ugt-12 – UDP-GlucuronosylTransferase, Caenorhabditis elegans [O01614]

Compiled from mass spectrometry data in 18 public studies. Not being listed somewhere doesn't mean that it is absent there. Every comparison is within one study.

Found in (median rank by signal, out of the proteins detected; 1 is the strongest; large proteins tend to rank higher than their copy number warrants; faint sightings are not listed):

• young adult	#1300 of 5200 (2 studies)
• whole animal	#1600 of 5500 (2 studies, 1300 to 1900)
• intestine	#1100 of 2100 (1 study)
• whole organism	#1900 of 4100 (4 studies, 1400 to 3000)
• larva	#1900 of 3300 (1 study)
• whole body	#2800 of 5100 (4 studies, 1500 to 3300)

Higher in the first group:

• adult day 5 vs adult day 1 [single whole adult Caenorhabditis elegans worms]: 2x (n=11)
• L3 larvae (exiting dauer) vs dauer larvae [whole daf-2(e1370) mutant Caenorhabditis elegans larvae]: quantified only in L3 larva (n=3)

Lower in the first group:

• adult day 10 vs adult day 5 [single whole adult Caenorhabditis elegans worms]: 2.1x (n=10)
• UV-B (60 mJ/cm2, 6 h) vs mock treatment [whole L1 larvae of Caenorhabditis elegans (wild type N2)]: 2.5x (n=5)
• UV-B (60 mJ/cm2, 6 h) vs mock treatment [whole L1 larvae of Caenorhabditis elegans lin-52(n771) mutants]: 2.1x (n=5)
• day 6 vs day 0, wild type [insoluble protein aggregates from Caenorhabditis elegans]: 1.9x (n=3)
• ufd-3 mutant vs wild type [whole Caenorhabditis elegans worms]: 1.8x (n=3)
• day 5 vs day 1 of adulthood, wild type [whole adult C. elegans worms]: 2.3x (n=4)
• adult day 12 vs adult day 2, both control RNAi [whole adult Caenorhabditis elegans worms fed E. coli HT115]: 2x (n=5)
• metformin (100 mM) vs untreated, in wild-type worms [whole wild-type Caenorhabditis elegans worms grown on E. coli]: 1.7x (n=3)

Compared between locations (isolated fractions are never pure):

• gonad vs intestine, single-worm tissue [Caenorhabditis elegans]: 11x lower (n=6)
• gonad vs intestine, tissue pooled from five worms [Caenorhabditis elegans]: 23x lower (n=4)